Proteins co-purifying with HA-tagged MSIL2 from Arabidopsis thaliana plants versus untagged Col-0

MSIL2 is an RRM-type RNA-binding protein related to the animal translational regulator Musashi. Together with MSIL4, it acts redundantly in Arabidopsis to control secondary cell wall formation in stem fibers. An HA-tagged MSIL2 was expressed in the msil2/4 double mutant to complement it, and was pulled down with anti-HA beads after mild formaldehyde crosslinking. Wild-type Col-0 plants without a tagged protein were processed the same way as the background control.

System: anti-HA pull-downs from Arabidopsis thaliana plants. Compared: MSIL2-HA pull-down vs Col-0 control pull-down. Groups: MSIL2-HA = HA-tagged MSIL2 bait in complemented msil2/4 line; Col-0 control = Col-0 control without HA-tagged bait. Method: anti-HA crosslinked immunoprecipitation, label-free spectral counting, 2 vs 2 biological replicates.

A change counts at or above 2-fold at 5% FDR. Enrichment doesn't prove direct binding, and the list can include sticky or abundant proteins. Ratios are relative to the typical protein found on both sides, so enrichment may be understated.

Of 1559 proteins tested, 1 was enriched.

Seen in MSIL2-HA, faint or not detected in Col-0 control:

| gene name | protein id | name | replicates detected |
| --- | --- | --- | --- |
| At4g26650 | AT4G26650 | RNA-binding (RRM/RBD/RNP motifs) f... | 2/2 |

A protein clearly enriched over the untagged control in this comparison is the RNA-binding protein At4g26650, which is the tagged MSIL2 bait itself, detected only in the tagged pull-downs.